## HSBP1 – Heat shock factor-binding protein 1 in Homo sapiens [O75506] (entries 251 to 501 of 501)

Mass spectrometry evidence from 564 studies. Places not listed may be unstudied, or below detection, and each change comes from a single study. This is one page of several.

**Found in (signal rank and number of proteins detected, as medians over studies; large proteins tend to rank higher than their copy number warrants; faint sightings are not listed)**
- hippocampus — no. 2400 of 4100 (1 study)
- lymphoblastoid cells — no. 2200 of 3600 (2 studies, 1300 to 3200)
- monocyte-derived macrophages — no. 2800 of 5700 (4 studies, 1800 to 4600)
- liver — no. 2700 of 5000 (4 studies, 2300 to 3500)
- iPSC-derived retinal pigment epithelium — no. 3300 of 7600 (1 study)
- hepatocytes — no. 2500 of 4300 (6 studies, 1100 to 3400)
- premotor cortex — no. 2300 of 3700 (1 study)
- MDA-MB-231 cells — no. 2900 of 5700 (8 studies, middle half 2100 to 3300)
- pluripotent stem cell-derived neurons — no. 2400 of 4100 (1 study)
- white matter — no. 3100 of 6900 (1 study)
- aortic valve — no. 2300 of 3800 (1 study)
- RS4;11 cells — no. 2900 of 5800 (1 study)
- A549 cells (Homo sapiens with Severe acute respiratory syndrome coronavirus 2) — no. 2800 of 5500 (2 studies, 2300 to 3400)
- AC16 cells (Homo sapiens with Severe acute respiratory syndrome coronavirus 2) — no. 2500 of 4400 (1 study)
- ALL-SIL cells — no. 2200 of 3300 (1 study)
- gingival fibroblasts (Homo sapiens with Human alphaherpesvirus 1) — no. 2800 of 5200 (1 study)
- monocyte-derived mature dendritic cells — no. 2400 of 3900 (1 study)
- cerebellum — no. 2200 of 3300 (1 study)
- SKM-1 cells — no. 3000 of 6000 (1 study)
- UM-UC-3 cells — no. 2800 of 5200 (1 study)
- ABC-1 cells — no. 2200 of 3300 (1 study)
- JJN-3 cells — no. 3600 of 8400 (1 study)
- MDA-MB-231-LM2 cells — no. 2900 of 5600 (1 study)
- KG-1a cells — no. 3000 of 6000 (1 study)
- DAOY cells — no. 3300 of 7000 (1 study)
- H1299 cells — no. 3000 of 5900 (2 studies, 1200 to 4800)
- HT-29 cells — no. 3800 of 9100 (3 studies, 3100 to 4900)
- bronchial epithelial cells — no. 2900 of 5500 (1 study)
- HaCaT cells (Homo sapiens with Human alphaherpesvirus 1) — no. 3000 of 5800 (1 study)
- IGROV1 cells — no. 2800 of 5200 (1 study)
- N/TERT-1 keratinocytes — no. 3300 of 6900 (1 study)
- HBEC3-KT cells — no. 2700 of 4600 (1 study)
- SK-N-BE(2) cells (Homo sapiens with Human alphaherpesvirus 3) — no. 3000 of 5600 (1 study)
- HepG2 cells — no. 3400 of 7300 (12 studies, middle half 2700 to 4200)
- urothelial cells (Homo sapiens with BK polyomavirus) — no. 3400 of 7500 (1 study)
- OCI-Ly1 cells — no. 3500 of 7900 (1 study)
- pancreatic islets — no. 2900 of 5200 (2 studies, 1100 to 4700)
- temporal lobe — no. 2400 of 3800 (1 study)
- monocyte-derived mature dendritic cells (Homo sapiens with Human alphaherpesvirus 1) — no. 2500 of 3900 (1 study)
- pluripotent stem cells — no. 3000 of 5600 (1 study)
- MM.1S cells — no. 3200 of 6400 (4 studies, 2100 to 4300)
- MelJuso cells — no. 2300 of 3400 (1 study)
- SW48 cells — no. 2300 of 3400 (1 study)
- Kasumi-1 cells — no. 2700 of 4500 (3 studies, 2500 to 3200)
- meibomian gland carcinoma cells — no. 2500 of 3800 (1 study)
- A375R cells — no. 3000 of 5600 (1 study)
- HT-1080 cells — no. 3700 of 8500 (2 studies, 3200 to 4200)
- pancreatic tumor — no. 3700 of 8200 (2 studies, 3100 to 4300)
- PLB-985 cells — no. 3100 of 5900 (1 study)
- urothelial cells — no. 3500 of 7500 (1 study)
- naive pluripotent stem cells — no. 2700 of 4300 (1 study)
- MOLM-13 cells — no. 3600 of 7600 (2 studies, 3500 to 3700)
- iPSC-derived cardiac cells — no. 3400 of 6800 (1 study)
- interventricular septum — no. 3000 of 5400 (1 study)
- NIH:OVCAR-3 cells — no. 2900 of 4900 (1 study)
- SNU-C5 cells — no. 3700 of 8000 (1 study)
- THP-1 cells — no. 3100 of 5600 (4 studies, 2600 to 3700)
- melanoma cells — no. 3600 of 7400 (1 study)
- A2780 cells — no. 3500 of 7300 (3 studies, 3200 to 4600)
- differentiated neural progenitor cells — no. 3200 of 5900 (1 study)
- prefrontal cortex — no. 3800 of 8500 (1 study)
- SNU-C5 cells (Homo sapiens with Escherichia coli) — no. 4000 of 9100 (1 study)
- mature monocyte-derived dendritic cells (Homo sapiens with human herpesvirus 2) — no. 2600 of 3800 (1 study)
- cardiac organoids — no. 3000 of 5200 (2 studies, 1900 to 4200)
- UT-7 cells — no. 3200 of 5900 (1 study)
- mature monocyte-derived dendritic cells (Homo sapiens with human herpesvirus 1) — no. 2600 of 3800 (1 study)
- colon — no. 3100 of 5600 (2 studies, 2600 to 3700)
- AML cells — no. 3200 of 6000 (1 study)
- SiHa cells (Homo sapiens with Human papillomavirus type 16) — no. 2600 of 3900 (1 study)
- neuroblastoma cells — no. 2600 of 3800 (1 study)
- Mono-Mac-6 cells — no. 3300 of 6000 (1 study)
- Huh7 cells (Homo sapiens with Severe acute respiratory syndrome coronavirus 2) — no. 2700 of 4200 (1 study)
- Ramos cells — no. 3200 of 5500 (2 studies, 2700 to 3600)
- AGS cells — no. 3100 of 5300 (3 studies, 3000 to 3700)
- mammary xenograft tumor (Homo sapiens with Mus musculus) — no. 3800 of 8100 (1 study)
- MIA PaCa-2 cells — no. 3200 of 5600 (4 studies, 1600 to 5900)
- esophagus — no. 3300 of 6000 (1 study)
- bronchial epithelial cells (Homo sapiens with Severe acute respiratory syndrome coronavirus 2) — no. 3100 of 5400 (1 study)
- HL-60 cells — no. 3200 of 5500 (2 studies, 2900 to 3400)
- A1847 cells — no. 2800 of 4400 (1 study)
- OCI-AML2 cells — no. 3300 of 6100 (1 study)
- transplanted colon organoids — no. 3000 of 4700 (1 study)
- high-grade glioma — no. 3000 of 4600 (1 study)
- H4 cells — no. 3100 of 5100 (1 study)
- JeKo-1 cells — no. 3300 of 5500 (1 study)
- 1321N1 cells — no. 4600 of 11000 (1 study)
- OE33 cells — no. 3300 of 5500 (1 study)
- OVSAHO cells — no. 3100 of 5000 (1 study)
- MDA-MB-468 cells — no. 3700 of 6700 (3 studies, 3200 to 6300)
- HMy2.C1R cells — no. 3900 of 7700 (1 study)
- embryoid bodies — no. 4300 of 9000 (1 study)
- MM6 cells — no. 3500 of 5900 (1 study)
- iPSC-derived neuronal cells — no. 3900 of 7600 (1 study)
- substantia nigra — no. 3300 of 5200 (1 study)
- ARPE-19 cells — no. 4200 of 8300 (1 study)
- ovarian clear cell carcinoma cells — no. 3600 of 6100 (1 study)
- fibroblasts (Homo sapiens with human cytomegalovirus) — no. 3700 of 6600 (1 study)
- RC-K8 cells — no. 4100 of 7800 (1 study)
- SD-1 cells — no. 3500 of 5700 (1 study)
- OCI-AML5 cells — no. 3600 of 5900 (1 study)
- KM12 cells — no. 3800 of 6700 (1 study)
- OCI-AML3 cells — no. 3600 of 6000 (1 study)
- iPSC-derived neural cells — no. 4300 of 8300 (1 study)
- HEL92.1.7 cells — no. 3600 of 5800 (1 study)
- cancer cell lines — no. 4000 of 6900 (2 studies, 3700 to 4300)
- colorectal adenoma — no. 3400 of 5200 (2 studies, 3400 to 3500)
- medulloblastoma tumor — no. 4300 of 8300 (1 study)
- MV4-11 cells — no. 4200 of 7700 (2 studies, 3500 to 5000)
- gastric cancer cell lines — no. 4200 of 7500 (1 study)
- SIG-M5 cells — no. 3700 of 5800 (1 study)
- cervical squamous cell carcinoma cells — no. 3900 of 6300 (1 study)
- A549 cells (Homo sapiens with Influenza A virus) — no. 4500 of 8600 (3 studies, 3100 to 5200)
- hepatic stellate cells — no. 4000 of 6400 (1 study)
- glioma stem cells — no. 4600 of 8500 (2 studies, 4200 to 4900)
- skull — no. 3500 of 5100 (1 study)
- WM239A cells — no. 4200 of 7200 (1 study)
- OV81.2 cells — no. 4200 of 7200 (1 study)
- exocrine pancreas — no. 4100 of 6700 (1 study)
- LS1034 cells — no. 4500 of 7900 (1 study)
- lung adenocarcinoma cells — no. 4300 of 7100 (2 studies, 3500 to 5100)
- liver sinusoidal endothelial cells — no. 4200 of 6800 (1 study)
- hTERT RPE-1 cells — no. 4500 of 7800 (2 studies, 3700 to 5400)
- Hs 578T cells — no. 3900 of 5800 (1 study)
- K029A cells — no. 4200 of 6300 (1 study)
- LS180 cells — no. 5600 of 11000 (1 study)
- kidney tubulointerstitium — no. 4500 of 6800 (1 study)
- cancer-associated fibroblasts — no. 4300 of 6400 (1 study)
- MEL202 R625G-DEG cells — no. 5000 of 7900 (1 study)
- IMR-90 cells — no. 5100 of 8100 (1 study)
- MCF7 and T47D cells — no. 4900 of 7400 (1 study)
- BT-549 cells — no. 5100 of 7500 (1 study)
- KBM-7 cells — no. 5200 of 7500 (1 study)
- iPSC-derived macrophages — no. 6200 of 9100 (1 study)
- Merkel cell carcinoma xenograft tumor (Homo sapiens with Mus musculus) — no. 6700 of 11000 (1 study)
- SK-MEL-28 cells — no. 7200 of 11000 (1 study)

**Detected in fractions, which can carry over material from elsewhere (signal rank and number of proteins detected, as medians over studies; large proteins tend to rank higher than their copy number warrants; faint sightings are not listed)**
- neuroblastoma xenograft, plasma membrane — no. 560 of 4400 (1 study)
- neuroblastoma tumoroids, culture medium — no. 320 of 1200 (1 study)
- NBL-S cells, plasma membrane — no. 650 of 4800 (1 study)
- NB-EBC1 cells, plasma membrane — no. 690 of 5000 (1 study)
- SK-N-AS cells, plasma membrane — no. 830 of 4400 (1 study)
- SK-N-BE(2)-C cells, plasma membrane — no. 1000 of 4900 (1 study)
- SW480 cells, culture medium — no. 1100 of 5100 (1 study)
- LS1034 cells, culture medium — no. 1200 of 5700 (1 study)
- Kelly cells, plasma membrane — no. 990 of 3400 (1 study)
- fibroblasts, cytosol — no. 1400 of 6100 (1 study)
- retina, lysis buffer extract — no. 1200 of 4400 (1 study)
- naive pluripotent stem cells, chromatin — no. 1500 of 5600 (1 study)
- retina, RIPA buffer extract — no. 1300 of 4600 (1 study)
- fibroblasts, cytosol (Homo sapiens with Murine respirovirus) — no. 1600 of 5900 (1 study)
- NGP cells, plasma membrane — no. 1500 of 5500 (1 study)

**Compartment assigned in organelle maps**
- cytosol (UniProt gives nucleus) — NCI-H2009 cells, HEK293 cells, SGBS adipocytes, SGBS preadipocytes, A549 cells

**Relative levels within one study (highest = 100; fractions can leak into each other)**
- LCC2 cells 100, MCF7 cells 86, HCC1954 cells 64, HCC1937 cells 59, down to SK-BR-3 cells 35
- T47D cells 100, MCF7 cells 100, HCC38 cells 84, HCC1419 cells 73, down to MDA-MB-157 cells 49
- T47D cells 100, MCF7 cells 58, HCC1937 cells 36, BT-20 cells 22, down to MDA-MB-415 cells 13
- PL-21 cells 100, ML-2 cells 92, NB4 cells 89, KG-1 cells 75, down to SET-2 cells 11
- CAL-33 cells 100, Jurkat cells 88, HEK293T cells 65, SK-N-AS cells 44
- SNU-387 cells 100, HLE cells 78, PH5CH hepatocytes 76, Huh7 cells 56, down to HuH-1 cells 16
- PH5CM-LTb1 cells 100, SNU-387 cells 85, PH5CH-LTm cells 70, HLE cells 66, down to HuH-1 cells 14
- JHOC-5 cells 100, SK-OV-3 cells 82, KURAMOCHI cells 47, ES-2 cells 43, down to A2780 cells 22

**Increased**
- human A673 Ewing sarcoma cells | 3D culture vs 2D adherent culture, control shGFP cells | 1.6× (n=3)
- primary B cells isolated from human peripheral blood and cultured | EBV infection (2 days) vs uninfected | 1.7× (n=3)
- primary B cells isolated from human peripheral blood and cultured | EBV infection (4 days) vs uninfected | 1.8× (n=3)
- primary B cells isolated from human peripheral blood and cultured | EBV infection (7 days) vs uninfected | 1.8× (n=3)
- primary B cells isolated from human peripheral blood and cultured | EBV infection (14 days) vs uninfected | 1.7× (n=3)
- human cerebral organoids derived from stem cells | day 43 vs day 0 of differentiation | 1.4× (n=4)
- human cerebral organoids derived from stem cells | day 70 vs day 0 of differentiation | 1.7× (n=4)
- human cerebral organoids derived from stem cells | day 120 vs day 0 of differentiation | 1.7× (n=4)
- human HCT116 cells | indisulam (24 h) vs DMSO | 2.1× (n=6)
- cytosolic fraction of human HEK293 cells | MG132 vs untreated, in wild type | 1.7× (n=3)
- human HEK293T cells | MLN4924 (2 µM, 6 h) vs DMSO | quantified only in MLN4924 6 h (n=3)
- human HEK293T cells | MLN4924 (2 µM, 24 h) vs DMSO | quantified only in MLN4924 24 h (n=3)
- human HEK293T cells | chronic heat stress 39 °C for 1 day vs 37 °C, wild type | 2.5× (n=3)
- human HEK293T cells | chronic heat stress 39 °C for 4 days vs 37 °C, wild type | 2.5× (n=3)
- human HEK293T cells | chronic heat stress 39 °C for 1 day vs 37 °C, Hsp90α knockout | 1.7× (n=3)
- human HEK293T cells | chronic heat stress 39 °C for 4 days vs 37 °C, Hsp90α knockout | 2.7× (n=3)
- human HEK293T cells | MLN4924 vs DMSO in complete medium | 4.9× (n=4)
- human HEK293T cells | MLN4924 vs DMSO in cysteine-free medium | 4.4× (n=4)
- human induced pluripotent stem cells 201B7 vs human dermal fibroblasts HDF1388 in culture | iPSC 201B7 vs parental dermal fibroblasts | 2× (n=3)
- human Jurkat T cells | activation for 6 h vs unstimulated | quantified only in 6 h (n=3)
- human Jurkat T cells | activation for 18 h vs unstimulated | quantified only in 18 h (n=3)
- immortalized human KM155C25 skeletal muscle satellite cells | differentiation day 3 (72 h) vs proliferating myoblasts (day -1) | 1.3× (n=3)
- human MCF-7 breast cancer cells | FGF2 (24 h) vs control | 1.8× (n=3)
- human ReNcell neural stem cells differentiated into neurons | day 8 vs day 0 of neuronal induction, 2D culture | 1.4× (n=2)
- human U251 glioblastoma cells under continuous temozolomide treatment | temozolomide for 6 days vs untreated | quantified only in Day 6 (n=5)
- human WPMY-1 prostate stromal cells | miR-141 overexpression vs scrambled control | quantified only in miR-141 overexpression (n=3)

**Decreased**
- human A375 melanoma cells | auranofin vs untreated control | 1.6× (n=3)
- human A375 melanoma cells | CR-1-31-B (10 nM, 36 h) vs DMSO | 2.7× (n=4)
- human A431 epidermoid carcinoma cells | gefitinib (48 h) vs untreated, both with control siRNA | 1.3× (n=3)
- human A549 cells | PR8 wild-type influenza A virus infection vs mock | 1.7× (n=6)
- human A549 lung adenocarcinoma cells pre-treated with interferon alpha | RTCB knockout vs non-targeting control, both pre-treated with interferon alpha | 2.2× (n=4)
- human A549 lung epithelial cells | A. baumannii outer membrane vesicles (100 μg/ml, 3 h) vs PBS | 2.1× (n=5)
- human A549-ACE2 cells | SARS-CoV-2 infection (24 h) vs mock | 2.2× (n=4)
- surgically resected breast tissue from patients with triple-negative breast cancer | triple-negative breast tumor vs matched adjacent non-tumor tissue | 1.7× (n=9)
- human Calu-3 lung adenocarcinoma cells | alpha variant SARS-CoV-2 (7 days) vs not infected | 1.3× (n=3)
- cultured human cells (FamC set) | Torin vs DMSO | 1.8× (n=4)
- conditioned medium of human H1299 leader subpopulation cells vs conditioned medium of human H1299 follower subpopulation cells | leader vs follower subpopulation | 2.1× (n=4)
- human neural stem cells differentiated in culture for 14 days vs human neural stem cells in culture | 14 days of differentiation (PBS) vs undifferentiated | 1.5× (n=3)
- adipocytes differentiated in culture from stromal vascular fraction cells of human subcutaneous adipose tissue | rosiglitazone vs solvent control | quantified only in solvent (n=7)
- laser-microdissected epithelial cells from human fallopian tube lesions and high-grade serous carcinoma | STIL vs FOXJ1-negative epithelium | 1.8× (n=8)
- laser-microdissected epithelial cells from human fallopian tube lesions and high-grade serous carcinoma | p53 signature vs FOXJ1-negative epithelium | 1.7× (n=5)
- laser-microdissected epithelial cells from human fallopian tube lesions and high-grade serous carcinoma | invasive carcinoma vs FOXJ1-negative epithelium | 2.2× (n=6)
- human gingival fibroblasts cultured in vitro | HSV-1 infection 48 h vs 0 h | 1.6× (n=3)
- human gingival fibroblasts cultured in vitro | HSV-1 infection 72 h vs 0 h | 2× (n=3)
- human GSC456 glioblastoma stem cells | YRDC knockdown vs control knockdown, both in high threonine medium | 1.3× (n=4)
- human HFFF-TERT telomerase-immortalised foreskin fibroblasts | MVA infection with cytosine arabinoside (18 h) vs mock-infected | 1.3× (n=2)
- human Huh7.5 hepatoma cells transduced with lentivirus | Zika virus infection vs mock, in empty-vector control cells | 2.6× (n=4)
- human Huh7.5 hepatoma cells transduced with lentivirus | dengue virus 2 infection vs mock, in empty-vector control cells | 2.4× (n=5)
- human iPSC-derived NGN2-induced glutamatergic neurons | differentiation time point 10 vs time point 1 | 3.8× (n=2)
- human iPSC-derived cardiomyocytes | day 60 vs day 5 of maturation, cTnC D65A mutant | 3.1× (n=3)
- human NGN3-inducible iPSC-derived neurons (NGN3m line) differentiated in culture | day 3 vs day 0 of doxycycline-induced NGN3 differentiation | 1.8× (n=3)
- human NGN3-inducible iPSC-derived neurons (NGN3m line) differentiated in culture | day 5 vs day 0 of doxycycline-induced NGN3 differentiation | 1.6× (n=3)
- human Ff-I01 iPSCs differentiated into hepatocyte-like cells in 2D culture | day 7 of differentiation vs day 0 iPSCs | 2.2× (n=3)
- human Ff-I01 iPSCs differentiated into hepatocyte-like cells in 2D culture | day 9 of differentiation vs day 0 iPSCs | 1.9× (n=3)
- human Ff-I01 iPSCs differentiated into hepatocyte-like cells in 2D culture | day 11 of differentiation vs day 0 iPSCs | 2× (n=3)
- human Ff-I01 iPSCs differentiated into hepatocyte-like cells in 2D culture | day 13 of differentiation vs day 0 iPSCs | 1.5× (n=3); this study has 2 more such comparisons
- human K562 cells stably transduced with a lentiviral vector | LIN28A overexpression vs empty vector | 1.4× (n=3)
- human LNCaP cells | compound T (48 h) vs DMSO | 1.9× (n=3)
- human MCF-7 breast cancer cells FACS-sorted from 3D spheroids | co-culture with neural progenitor cells vs spheroids alone | 2× (n=4)
- human MCF7 breast cancer cells | tamoxifen-resistant (TAMR) vs parental, both serum-starved and unstimulated | 2.4× (n=3)
- human MIA PaCa-2 pancreatic cancer cells | JPH203 vs untreated | 1.6× (n=3)
- in vitro polarized macrophages derived from blood monocytes of healthy donors | M1 polarization (LPS + IFN-gamma) vs M2 polarization (IL-4 + IL-13) | 1.8× (n=3)
- human NCI-H1944 lung adenocarcinoma cells | IFN-γ (48 h) vs no IFN-γ, both with negative control siRNA | 1.4× (n=3)
- human NCI-H660 cells | compound T (48 h) vs DMSO | 1.6× (n=3)
- human OE33 oesophageal adenocarcinoma cells | radioresistant OE33R vs parental radiosensitive OE33P | 1.6× (n=4)
- human OMM2.5 uveal melanoma cells expressing Cas9 with a doxycycline-inducible CDS2 sgRNA | doxycycline-induced CDS2 knockout vs DMSO vehicle | 1.5× (n=3)
- human P12-ICHIKAWA T-cell acute lymphoblastic leukemia cells | triciribine (24 h) vs DMSO (24 h) | 1.3× (n=4)
- human PC3 cells | compound T (48 h) vs DMSO | 1.7× (n=3)
- human PC-3 prostate cancer cells | β-boswellic acid (50 µM, 48 h) vs untreated | 1.5× (n=3)
- laser-microdissected cells from formalin-fixed prostate tissue of a patient with signet ring cell carcinoma | signet ring carcinoma cells vs non-cancerous epithelial cells | 2.2× (n=3)
- full-thickness skin biopsies from leg wounds of healthy older adults | 2 days after wounding vs 1 day after wounding | 1.7× (n=14)
- full-thickness skin biopsies from leg wounds of healthy older adults | 7 days after wounding vs 1 day after wounding | 1.4× (n=14)
- human SW620 colorectal adenocarcinoma cells | Pladienolide B (1.5 nM, 48 h) vs untreated | 1.5× (n=3)
- human THP-1 cells | Semliki Forest virus infection vs mock | 2× (n=4)
- PMA-differentiated human THP-1 macrophages | MVA infection (12 h) vs mock-infected (12 h) | 1.6× (n=2)
- PMA-differentiated human THP-1 macrophages | MVA infection with cytosine arabinoside (12 h) vs mock-infected (12 h) | 1.5× (n=2)
- PMA-differentiated human THP-1 macrophages | heat-inactivated MVA (12 h) vs mock-infected (12 h) | 1.3× (n=2)
- human U1 promonocytic cells latently infected with HIV-1 | DON vs untreated | 1.4× (n=3)
- human U-2 OS osteosarcoma cells | CPSF6 knockdown vs non-silencing control, both at 39 °C | 1.5× (n=4)
- human U937 promonocytic cells | prostratin vs untreated | 1.4× (n=3)
- human U937 promonocytic cells | DON vs untreated | 1.8× (n=3)
- human U937 promonocytic cells | DON plus prostratin vs untreated | 2× (n=3)

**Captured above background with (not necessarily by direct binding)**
- GFP-Trap pull-downs from doxycycline-induced human Flp-In T-REx 293 cells | GFP-FIP200 pull-down vs GFP alone, complete medium | 30× (n=3)
- GFP-Trap pull-downs from doxycycline-induced human Flp-In T-REx 293 cells | GFP-FIP200 pull-down vs GFP alone, EBSS starvation for 2 h | 50× (n=3)
- anti-CHD1 RIME pull-downs of cross-linked chromatin from human prostate cancer cells vs anti-IgG RIME pull-downs of cross-linked chromatin from human prostate cancer cells | CHD1 pull-down vs IgG control | quantified only in CHD1 IP (n=2)
- APEX2 proximity-labelling streptavidin pull-downs from human U2OS Flp-In T-REx cells expressing mitochondria-anchored FRB-FIS1 | APEX2-ULK1-K46I vs APEX2 alone, both tethered to mitochondria | 3.7× (n=3)

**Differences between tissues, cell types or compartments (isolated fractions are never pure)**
- Homo sapiens | cultured fibroblasts vs cultured keratinocytes | 5.8× higher (n=5)
- laser-microdissected epithelial cells from human fallopian tube lesions and high-grade serous carcinoma | FOXJ1-positive vs FOXJ1-negative epithelium | 2.8× higher (n=25)
- Homo sapiens | HepG2 cells vs PH5CH hepatocytes | 2.9× lower (n=3)
- Homo sapiens | hiPS cells vs HEK293 cells, both carrying inducible KRAB-dCas9 | 1.9× higher (n=3)
- Homo sapiens | KURAMOCHI vs CAOV3 cells | quantified only in KURAMOCHI (n=6)
- Homo sapiens | SCC-25 cells vs HSC-6 cells | 1.6× lower (n=3)